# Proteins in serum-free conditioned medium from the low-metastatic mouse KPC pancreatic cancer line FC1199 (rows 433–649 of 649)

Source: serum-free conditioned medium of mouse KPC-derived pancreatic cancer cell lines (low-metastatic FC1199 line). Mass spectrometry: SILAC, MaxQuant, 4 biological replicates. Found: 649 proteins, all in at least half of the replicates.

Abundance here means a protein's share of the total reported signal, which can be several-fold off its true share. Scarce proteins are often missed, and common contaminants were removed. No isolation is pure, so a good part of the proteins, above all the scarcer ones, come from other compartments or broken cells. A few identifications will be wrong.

| rank | symbol | protein id | name | amount (ppm) | known location |
| --- | --- | --- | --- | --- | --- |
| 433 | Gm2a | Q60648 | Ganglioside GM2 activator | 96 | lysosome |
| 434 | Aldh9a1 | Q9JLJ2 | 4-trimethylaminobutyraldehyde dehydrogenase | 95 | cytoplasm and cytosol |
| 435 | Cct7 | P80313 | T-complex protein 1 subunit eta | 95 | cytoplasm |
| 436 | Pcbp1 | P60335 | Poly(rC)-binding protein 1 | 95 | nucleus and cytoplasm |
| 437 | Eif2s1 | Q6ZWX6 | Eukaryotic translation initiation factor 2 subunit 1 | 94 | cytoplasm and stress granule |
| 438 | Usp14 | Q9JMA1 | Ubiquitin carboxyl-terminal hydrolase 14 | 93 | cytoplasm and cell membrane |
| 439 | Pdlim5 | Q8CI51 | PDZ and LIM domain protein 5 | 92 | postsynaptic density and presynapse |
| 440 | Prdx4 | O08807 | Peroxiredoxin-4 | 92 | cytoplasm and endoplasmic reticulum |
| 441 | Rps17 | P63276 | Small ribosomal subunit protein eS17 | 91 | cytoplasm and nucleus |
| 442 | Rpl31 | P62900 | Large ribosomal subunit protein eL31 | 90 | cytoplasm |
| 443 | Rpl23 | P62830 | Large ribosomal subunit protein uL14 | 90 | cytoplasm |
| 444 | Acly | Q91V92 | ATP-citrate synthase | 88 | cytoplasm and cytosol |
| 445 | Rps21 | Q9CQR2 | Small ribosomal subunit protein eS21 | 87 | cytoplasm and cytosol |
| 446 | Tagln2 | Q9WVA4 | Transgelin-2 | 87 |  |
| 447 | Mcm3 | P25206 | DNA replication licensing factor MCM3 | 86 | nucleus and chromosome |
| 448 | Rtn4 | Q99P72 | Reticulon-4 | 84 | endoplasmic reticulum and cell membrane |
| 449 | Rpl35a | O55142 | Large ribosomal subunit protein eL33 | 84 | cytoplasm |
| 450 | Gmps | Q3THK7 | GMP synthase [glutamine-hydrolyzing] | 83 | cytoplasm and cytosol |
| 451 | Pls3 | Q99K51 | Plastin-3 | 82 | cytoplasm |
| 452 | Aifm1 | Q9Z0X1 | Apoptosis-inducing factor 1, mitochondrial | 81 | mitochondrion and cytoplasm |
| 453 | Thbs3 | Q05895 | Thrombospondin-3 | 80 |  |
| 454 | Srsf3 | P84104 | Serine/arginine-rich splicing factor 3 | 80 | nucleus and cytoplasm |
| 455 | Eif5 | P59325 | Eukaryotic translation initiation factor 5 | 79 | cytoplasm |
| 456 | Srrm2 | Q8BTI8 | Serine/arginine repetitive matrix protein 2 | 79 | nucleus |
| 457 | Niban2 | Q8R1F1 | Protein Niban 2 | 79 | cytoplasm and cytosol |
| 458 | Sptan1 | P16546 | Spectrin alpha chain, non-erythrocytic 1 | 78 | cytoplasm and cytoskeleton |
| 459 | Eif3j1/Eif3j2 | Q3UGC7 | Eukaryotic translation initiation factor 3 subunit J-A | 78 | cytoplasm |
| 460 | Adamts1 | P97857 | A disintegrin and metalloproteinase with thrombospondin motifs 1 | 78 | secreted and extracellular space |
| 461 | Ehd1 | Q9WVK4 | EH domain-containing protein 1 | 77 | recycling endosome membrane and early endosome membrane |
| 462 | Vil1 | Q62468 | Villin-1 | 76 | cytoplasm and cytoskeleton |
| 463 | Camk2d | Q6PHZ2 | Calcium/calmodulin-dependent protein kinase type II subunit delta | 75 | cell membrane and sarcolemma |
| 464 | Thop1 | Q8C1A5 | Thimet oligopeptidase | 75 | cytoplasm |
| 465 | Efemp2 | Q9WVJ9 | EGF-containing fibulin-like extracellular matrix protein 2 | 75 | secreted and extracellular space |
| 466 | Fmr1 | P35922 | Fragile X messenger ribonucleoprotein 1 | 75 | cytoplasm and cytoplasmic ribonucleoprotein granule |
| 467 | Hdlbp | Q8VDJ3 | Vigilin | 75 | cytoplasm and nucleus |
| 468 | Mapk1 | P63085 | Mitogen-activated protein kinase 1 | 74 | cytoplasm and cytoskeleton |
| 469 | Gart | Q64737 | Trifunctional purine biosynthetic protein adenosine-3 | 74 |  |
| 470 | Lgals3 | P16110 | Galectin-3 | 74 | cytoplasm and nucleus |
| 471 | Chmp4b | Q9D8B3 | Charged multivesicular body protein 4b | 73 | cytoplasm and cytosol |
| 472 | Srm | Q64674 | Spermidine synthase | 72 |  |
| 473 | Pfas | Q5SUR0 | Phosphoribosylformylglycinamidine synthase | 72 | cytoplasm |
| 474 | Idh1 | O88844 | Isocitrate dehydrogenase [NADP] cytoplasmic | 72 | cytoplasm and cytosol |
| 475 | Epha4 | Q03137 | Ephrin type-A receptor 4 | 71 | cell membrane and cell projection |
| 476 | Tln1 | P26039 | Talin-1 | 70 | cell projection and ruffle membrane |
| 477 | C1ra/C1rb | Q8CG16 | Complement C1r-A subcomponent | 70 | secreted and cell surface |
| 478 | Csrp1 | P97315 | Cysteine and glycine-rich protein 1 | 70 | nucleus |
| 479 | Aars1 | Q8BGQ7 | Alanine--tRNA ligase, cytoplasmic | 70 | cytoplasm and nucleus |
| 480 | Safb | D3YXK2 | Scaffold attachment factor B1 | 69 | nucleus |
| 481 | Lamb2 | Q61292 | Laminin subunit beta-2 | 68 | secreted and extracellular space |
| 482 | Pdcd5 | P56812 | Programmed cell death protein 5 | 68 |  |
| 483 | Igfbp3 | P47878 | Insulin-like growth factor-binding protein 3 | 68 | secreted |
| 484 | Cd2ap | Q9JLQ0 | CD2-associated protein | 66 | cytoplasm and cytoskeleton |
| 485 | Shmt2 | Q9CZN7 | Serine hydroxymethyltransferase, mitochondrial | 66 | mitochondrion and cytoplasm |
| 486 | Mxra8 | Q9DBV4 | Matrix remodeling-associated protein 8 | 65 | cell membrane and cell junction |
| 487 | Rbm8a | Q9CWZ3 | RNA-binding protein 8A | 65 | nucleus and cytoplasm |
| 488 | Flii | Q9JJ28 | Protein flightless-1 homolog | 64 | nucleus and cytoplasm |
| 489 | Lad1 | P57016 | Ladinin-1 | 64 | secreted and extracellular space |
| 490 | Top2a | Q01320 | DNA topoisomerase 2-alpha | 62 | cytoplasm and nucleus |
| 491 | Uba2 | Q9Z1F9 | SUMO-activating enzyme subunit 2 | 62 | cytoplasm and nucleus |
| 492 | Cacybp | Q9CXW3 | Calcyclin-binding protein | 61 | nucleus and cytoplasm |
| 493 | Psmb4 | P99026 | Proteasome subunit beta type-4 | 61 | cytoplasm and nucleus |
| 494 | Crkl | P47941 | Crk-like protein | 61 |  |
| 495 | Mcm2 | P97310 | DNA replication licensing factor MCM2 | 61 | nucleus and chromosome |
| 496 | Dars1 | Q922B2 | Aspartate--tRNA ligase, cytoplasmic | 61 | cytoplasm |
| 497 | Cxcl2 | P10889 | C-X-C motif chemokine 2 | 60 | secreted |
| 498 | Nectin2 | P32507 | Nectin-2 | 60 | cell membrane |
| 499 | Rab11a/Rab11b | P62492 | Ras-related protein Rab-11A | 59 | cell membrane and endosome membrane |
| 500 | Psmc1 | P62192 | 26S proteasome regulatory subunit 4 | 59 | cytoplasm and nucleus |
| 501 | Xpnpep1 | Q6P1B1 | Xaa-Pro aminopeptidase 1 | 59 | cytoplasm and cytosol |
| 502 | Cnbp | P53996 | CCHC-type zinc finger nucleic acid binding protein | 58 | nucleus and cytoplasm |
| 503 | Gcnt3 | Q5JCT0 | Beta-1,3-galactosyl-O-glycosyl-glycoprotein beta-1,6-N-acetylglucosaminyltransferase 3 | 57 | Golgi |
| 504 | Impa1 | O55023 | Inositol monophosphatase 1 | 57 | cytoplasm |
| 505 | Psmd6 | Q99JI4 | 26S proteasome non-ATPase regulatory subunit 6 | 56 |  |
| 506 | Vbp1 | P61759 | Prefoldin subunit 3 | 56 | cytoplasm and nucleus |
| 507 | Psap | Q61207 | Prosaposin | 55 | secreted and lysosome |
| 508 | Rpl38 | Q9JJI8 | Large ribosomal subunit protein eL38 | 55 | cytoplasm |
| 509 | Atp6ap1 | Q9R1Q9 | V-type proton ATPase subunit S1 | 55 | endoplasmic reticulum and cytoplasmic vesicle |
| 510 | Sgta | Q8BJU0 | Small glutamine-rich tetratricopeptide repeat-containing protein alpha | 54 | cytoplasm and nucleus |
| 511 | Lap3 | Q9CPY7 | Cytosol aminopeptidase | 53 | cytoplasm |
| 512 | Nptx1 | Q62443 | Neuronal pentraxin-1 | 53 | secreted and cytoplasmic vesicle |
| 513 | Sec23b | Q9D662 | Protein transport protein Sec23B | 53 | cytoplasmic vesicle and copii-coated vesicle membrane |
| 514 | Psma5 | Q9Z2U1 | Proteasome subunit alpha type-5 | 52 | cytoplasm and nucleus |
| 515 | Gsto1 | O09131 | Glutathione S-transferase omega-1 | 52 | cytoplasm and cytosol |
| 516 | Nedd4 | P46935 | E3 ubiquitin-protein ligase NEDD4 | 52 | cytoplasm and nucleus |
| 517 | Ppp2r2a/Ppp2r2d | Q6P1F6 | Serine/threonine-protein phosphatase 2A 55 kDa regulatory subunit B alpha isoform | 50 |  |
| 518 | Serf2 | P84102 | Small EDRK-rich factor 2 | 50 |  |
| 519 | Hnrnpk | P61979 | Heterogeneous nuclear ribonucleoprotein K | 50 | cytoplasm and nucleus |
| 520 | Prkar1a | Q9DBC7 | cAMP-dependent protein kinase type I-alpha regulatory subunit | 50 | cell membrane |
| 521 | Ipo9 | Q91YE6 | Importin-9 | 49 | cytoplasm and nucleus |
| 522 | Ywhab | Q9CQV8 | 14-3-3 protein beta/alpha | 49 | cytoplasm and melanosome |
| 523 | Txn | P10639 | Thioredoxin | 49 | nucleus and cytoplasm |
| 524 | Qars1 | Q8BML9 | Glutamine--tRNA ligase | 49 | cytoplasm and cytosol |
| 525 | Eif3h | Q91WK2 | Eukaryotic translation initiation factor 3 subunit H | 48 | cytoplasm |
| 526 | Cdc5l | Q6A068 | Cell division cycle 5-like protein | 48 | nucleus and cytoplasm |
| 527 | Plod1 | Q9R0E2 | Procollagen-lysine,2-oxoglutarate 5-dioxygenase 1 | 48 | rough endoplasmic reticulum membrane |
| 528 | Scpep1 | Q920A5 | Retinoid-inducible serine carboxypeptidase | 47 | secreted |
| 529 | Sae1 | Q9R1T2 | SUMO-activating enzyme subunit 1 | 47 | nucleus |
| 530 | Rps25 | P62852 | Small ribosomal subunit protein eS25 | 46 | cytoplasm |
| 531 | Shmt1 | P50431 | Serine hydroxymethyltransferase, cytosolic | 46 | cytoplasm |
| 532 | Unc5b | Q8K1S3 | Netrin receptor UNC5B | 46 | cell membrane and membrane raft |
| 533 | Rab7a | P51150 | Ras-related protein Rab-7a | 46 | cytoplasmic vesicle and phagosome membrane |
| 534 | Cmpk1 | Q9DBP5 | UMP-CMP kinase | 44 | nucleus and cytoplasm |
| 535 | Adh7 | Q64437 | All-trans-retinol dehydrogenase [NAD(+)] ADH7 | 44 | cytoplasm |
| 536 | Txndc5 | Q91W90 | Thioredoxin domain-containing protein 5 | 44 | endoplasmic reticulum |
| 537 | Ilf3 | Q9Z1X4 | Interleukin enhancer-binding factor 3 | 44 | nucleus and nucleolus |
| 538 | Cfl2 | P45591 | Cofilin-2 | 43 | nucleus and cytoplasm |
| 539 | Crip1 | P63254 | Cysteine-rich protein 1 | 43 |  |
| 540 | Psmc5 | P62196 | 26S proteasome regulatory subunit 8 | 43 | cytoplasm and nucleus |
| 541 | Ampd2 | Q9DBT5 | AMP deaminase 2 | 43 |  |
| 542 | Nme2 | Q01768 | Nucleoside diphosphate kinase B | 42 | cytoplasm and cell projection |
| 543 | Rnh1 | Q91VI7 | Ribonuclease inhibitor | 41 | cytoplasm and nucleus |
| 544 | Gcnt1 | Q09324 | Beta-1,3-galactosyl-O-glycosyl-glycoprotein beta-1,6-N-acetylglucosaminyltransferase | 41 | Golgi |
| 545 | Dkc1 | Q9ESX5 | H/ACA ribonucleoprotein complex subunit DKC1 | 41 | nucleus and nucleolus |
| 546 | Trip10 | Q8CJ53 | Cdc42-interacting protein 4 | 40 | cytoplasm and cytoskeleton |
| 547 | Snx3 | O70492 | Sorting nexin-3 | 40 | early endosome and cytoplasmic vesicle |
| 548 | Hs3st1 | O35310 | Heparan sulfate glucosamine 3-O-sulfotransferase 1 | 39 | Golgi |
| 549 | Rab10/Rab1b | P61027 | Ras-related protein Rab-10 | 39 | cytoplasmic vesicle membrane and Golgi |
| 550 | Dnpep | Q9Z2W0 | Aspartyl aminopeptidase | 38 | cytoplasm |
| 551 | Ctnnd1 | P30999 | Catenin delta-1 | 38 | cell junction and adherens junction |
| 552 | Eftud2 | O08810 | 116 kDa U5 small nuclear ribonucleoprotein component | 37 | nucleus |
| 553 | Mbtps1 | Q9WTZ2 | Membrane-bound transcription factor site-1 protease | 37 | endoplasmic reticulum and Golgi |
| 554 | Capza1 | P47753 | F-actin-capping protein subunit alpha-1 | 37 | cytoplasm and cytoskeleton |
| 555 | Bub3 | Q9WVA3 | Mitotic checkpoint protein BUB3 | 36 | nucleus and chromosome |
| 556 | Lars1 | Q8BMJ2 | Leucine--tRNA ligase, cytoplasmic | 36 | cytoplasm |
| 557 | Pdcd11 | Q6NS46 | Protein RRP5 homolog | 35 | nucleus and nucleolus |
| 558 | Ak2 | Q9WTP6 | Adenylate kinase 2, mitochondrial | 35 | mitochondrion |
| 559 | Dpp3 | Q99KK7 | Dipeptidyl peptidase 3 | 35 | cytoplasm and cytosol |
| 560 | Ltbp4 | Q8K4G1 | Latent-transforming growth factor beta-binding protein 4 | 35 | secreted and extracellular space |
| 561 | Cct6a | P80317 | T-complex protein 1 subunit zeta | 34 | cytoplasm |
| 562 | Nop56 | Q9D6Z1 | Nucleolar protein 56 | 34 | nucleus and nucleolus |
| 563 | Afdn | Q9QZQ1 | Afadin | 34 | cell junction and adherens junction |
| 564 | Glrx3 | Q9CQM9 | Glutaredoxin-3 | 34 | cytoplasm and cytosol |
| 565 | Rps2 | P25444 | Small ribosomal subunit protein uS5 | 33 | cytoplasm and nucleus |
| 566 | Nolc1 | E9Q5C9 | Nucleolar and coiled-body phosphoprotein 1 | 32 | nucleus and nucleolus |
| 567 | Pcdhgb6 | Q91XX4 | Protocadherin gamma B6 | 31 |  |
| 568 | Capns1 | O88456 | Calpain small subunit 1 | 31 | cytoplasm and cell membrane |
| 569 | Isyna1 | Q9JHU9 | Inositol-3-phosphate synthase 1 | 31 | cytoplasm |
| 570 | Ptgfrn | Q9WV91 | Prostaglandin F2 receptor negative regulator | 31 | endoplasmic reticulum and Golgi |
| 571 | Sqstm1 | Q64337 | Sequestosome-1 | 31 | cytoplasmic vesicle and autophagosome |
| 572 | Eif5b | Q05D44 | Eukaryotic translation initiation factor 5B | 30 | cytoplasm |
| 573 | Pfdn4 | E9Q6U4 | Prefoldin subunit 4 | 30 |  |
| 574 | Ddx39a | Q8VDW0 | ATP-dependent RNA helicase DDX39A | 29 | nucleus and cytoplasm |
| 575 | Usp5 | P56399 | Ubiquitin carboxyl-terminal hydrolase 5 | 29 | cytoplasm and stress granule |
| 576 | Smc4 | Q8CG47 | Structural maintenance of chromosomes protein 4 | 29 | nucleus and cytoplasm |
| 577 | Srsf7 | Q8BL97 | Serine/arginine-rich splicing factor 7 | 29 | nucleus and cytoplasm |
| 578 | Arhgap1 | Q5FWK3 | Rho GTPase-activating protein 1 | 28 | cytoplasm |
| 579 | Slc39a6 | Q8C145 | Zinc transporter ZIP6 | 28 | cell membrane and cell projection |
| 580 | Sorbs2 | Q3UTJ2 | Sorbin and SH3 domain-containing protein 2 | 27 | cytoplasm and perinuclear region |
| 581 | Rps6 | P62754 | Small ribosomal subunit protein eS6 | 27 | cytoplasm and nucleus |
| 582 | Lgals4 | Q8K419 | Galectin-4 | 27 |  |
| 583 | Fh | P97807 | Fumarate hydratase, mitochondrial | 26 | mitochondrion and cytoplasm |
| 584 | Oxct1 | Q9D0K2 | Succinyl-CoA:3-ketoacid coenzyme A transferase 1, mitochondrial | 26 | mitochondrion |
| 585 | Sbds | P70122 | Ribosome maturation protein SBDS | 26 | cytoplasm and nucleus |
| 586 | Ciapin1 | Q8WTY4 | Anamorsin | 26 | cytoplasm and nucleus |
| 587 | Gnb2 | P62880 | Guanine nucleotide-binding protein G(I)/G(S)/G(T) subunit beta-2 | 26 | cytoplasm and perinuclear region |
| 588 | Nucks1 | Q80XU3 | Nuclear ubiquitous casein and cyclin-dependent kinase substrate 1 | 26 | nucleus and chromosome |
| 589 | Huwe1 | Q7TMY8 | E3 ubiquitin-protein ligase HUWE1 | 25 | cytoplasm and nucleus |
| 590 | Rars1 | Q9D0I9 | Arginine--tRNA ligase, cytoplasmic | 25 | cytoplasm and cytosol |
| 591 | Yars1 | Q91WQ3 | Tyrosine--tRNA ligase, cytoplasmic | 25 | cytoplasm and nucleus |
| 592 | Vps26a | P40336 | Vacuolar protein sorting-associated protein 26A | 25 | cytoplasm and endosome membrane |
| 593 | Sf3b3 | Q921M3 | Splicing factor 3B subunit 3 | 24 | nucleus |
| 594 | Cth | Q8VCN5 | Cystathionine gamma-lyase | 24 | cytoplasm |
| 595 | Uchl3/Uchl4 | Q9JKB1 | Ubiquitin carboxyl-terminal hydrolase isozyme L3 | 24 | cytoplasm |
| 596 | Habp2 | Q8K0D2 | Factor VII-activating protease | 24 | secreted |
| 597 | Mtrex | Q9CZU3 | Exosome RNA helicase MTR4 | 24 | nucleus and nucleoplasm |
| 598 | Capn2 | O08529 | Calpain-2 catalytic subunit | 23 | cytoplasm and cell membrane |
| 599 | Gmfb/Gmfg | Q9CQI3 | Glia maturation factor beta | 23 |  |
| 600 | Ctnnbl1 | Q9CWL8 | Beta-catenin-like protein 1 | 23 | nucleus |
| 601 | Snrpd2 | P62317 | Small nuclear ribonucleoprotein Sm D2 | 23 | cytoplasm and cytosol |
| 602 | Pdgfrl | Q6PE55 | Platelet-derived growth factor receptor-like protein | 23 | secreted |
| 603 | Myo18a | Q9JMH9 | Unconventional myosin-XVIIIa | 23 | Golgi and cytoplasm |
| 604 | Itga3 | Q62470 | Integrin alpha-3 | 23 | cell membrane and cell projection |
| 605 | Lsm3 | P62311 | U6 snRNA-associated Sm-like protein LSm3 | 21 | nucleus |
| 606 | Eif4g1 | Q6NZJ6 | Eukaryotic translation initiation factor 4 gamma 1 | 21 | cytoplasm and nucleus |
| 607 | Dync1h1 | Q9JHU4 | Cytoplasmic dynein 1 heavy chain 1 | 21 | cytoplasm and cytoskeleton |
| 608 | Nenf | Q9CQ45 | Neudesin | 21 | secreted and extracellular space |
| 609 | Srsf2 | Q62093 | Serine/arginine-rich splicing factor 2 | 21 | nucleus and nucleoplasm |
| 610 | Plcb3 | P51432 | 1-phosphatidylinositol 4,5-bisphosphate phosphodiesterase beta-3 | 20 | cytoplasm and membrane |
| 611 | Upf1 | Q9EPU0 | Regulator of nonsense transcripts 1 | 19 | cytoplasm and p-body |
| 612 | Psmb2 | Q9R1P3 | Proteasome subunit beta type-2 | 19 | cytoplasm and nucleus |
| 613 | Asns | Q61024 | Asparagine synthetase [glutamine-hydrolyzing] | 19 |  |
| 614 | Eif3d | O70194 | Eukaryotic translation initiation factor 3 subunit D | 18 | cytoplasm |
| 615 | Atp1a1 | Q8VDN2 | Sodium/potassium-transporting ATPase subunit alpha-1 | 18 | cell membrane and basolateral cell membrane |
| 616 | Cand1 | Q6ZQ38 | Cullin-associated NEDD8-dissociated protein 1 | 18 | cytoplasm and nucleus |
| 617 | Hyou1 | Q9JKR6 | Hypoxia up-regulated protein 1 | 17 | endoplasmic reticulum |
| 618 | Cad | B2RQC6 | Multifunctional protein CAD | 17 | cytoplasm and nucleus |
| 619 | Raly | Q64012 | RNA-binding protein Raly | 16 | nucleus |
| 620 | Snrnp70 | Q62376 | U1 small nuclear ribonucleoprotein 70 kDa | 15 | nucleus and nucleoplasm |
| 621 | Tubb2b/Tubb2a | Q9CWF2 | Tubulin beta-2B chain | 13 | cytoplasm and cytoskeleton |
| 622 | Ran/Rasl2-9 | P62827 | GTP-binding nuclear protein Ran | 13 | nucleus and cytoplasm |
| 623 | Acp1 | Q9D358 | Low molecular weight phosphotyrosine protein phosphatase | 13 | cytoplasm |
| 624 | Rrp9 | Q91WM3 | U3 small nucleolar RNA-interacting protein 2 | 13 | nucleus and nucleolus |
| 625 | Rps7 | P62082 | Small ribosomal subunit protein eS7 | 12 | cytoplasm and cytoskeleton |
| 626 | Uap1l1 | Q3TW96 | UDP-N-acetylhexosamine pyrophosphorylase-like protein 1 | 12 |  |
| 627 | Ppp1cb | P62141 | Serine/threonine-protein phosphatase PP1-beta catalytic subunit | 12 | cytoplasm and nucleus |
| 628 | Kpnb1 | P70168 | Importin subunit beta-1 | 11 | cytoplasm and nucleus |
| 629 | Prmt1 | Q9JIF0 | Protein arginine N-methyltransferase 1 | 11 | nucleus and nucleoplasm |
| 630 | Pitpna/Pitpnb | P53810 | Phosphatidylinositol transfer protein alpha isoform | 11 | cytoplasm and nucleus |
| 631 | Psme1 | P97371 | Proteasome activator complex subunit 1 | 11 |  |
| 632 | Ide | Q9JHR7 | Insulin-degrading enzyme | 10 | cytoplasm and cytosol |
| 633 | Prmt5 | Q8CIG8 | Protein arginine N-methyltransferase 5 | 10 | cytoplasm and nucleus |
| 634 | Dbnl | Q62418 | Drebrin-like protein | 10 | cytoplasm and cytoskeleton |
| 635 | Hnrnpa0 | Q9CX86 | Heterogeneous nuclear ribonucleoprotein A0 | 9.7 | nucleus |
| 636 | Septin7 | O55131 | Septin-7 | 9.3 | cytoplasm and chromosome |
| 637 | C1s1/C1s2 | Q8CG14 | Complement C1s-1 subcomponent | 8.9 | secreted and cell surface |
| 638 | Hypk | Q9CR41 | Huntingtin-interacting protein K | 8.7 | nucleus and cytoplasm |
| 639 | Chordc1 | Q9D1P4 | Cysteine and histidine-rich domain-containing protein 1 | 8.5 |  |
| 640 | Map1b/Map1a | P14873 | Microtubule-associated protein 1B | 8.5 | cytoplasm and cytoskeleton |
| 641 | Ldlr | P35951 | Low-density lipoprotein receptor | 8.3 | cell membrane and membrane |
| 642 | Farsa | Q8C0C7 | Phenylalanine--tRNA ligase alpha subunit | 6.5 | cytoplasm |
| 643 | Tpr | Q7M739 | Nucleoprotein TPR | 5.9 |  |
| 644 | Sub1 | P11031 | Activated RNA polymerase II transcriptional coactivator p15 | 5.5 | nucleus |
| 645 | Psma4 | Q9R1P0 | Proteasome subunit alpha type-4 | 5.5 | cytoplasm and nucleus |
| 646 | Myh10 | Q61879 | Myosin-10 | 4.9 | cell projection and lamellipodium |
| 647 | Tmod3 | Q9JHJ0 | Tropomodulin-3 | 3.3 | cytoplasm and cytoskeleton |
| 648 | Sf3a3 | Q9D554 | Splicing factor 3A subunit 3 | 2 | nucleus |
| 649 | Cp | Q61147 | Ceruloplasmin | 1.8 | secreted |